Title: Cer 18:0;O3/26:2

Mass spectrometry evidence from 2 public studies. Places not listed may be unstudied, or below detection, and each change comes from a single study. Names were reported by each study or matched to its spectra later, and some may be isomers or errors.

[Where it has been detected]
- epididymal adipose tissue (Mus musculus); 1 study
- liver (Mus musculus); 1 study
- skeletal muscle (Mus musculus); 1 study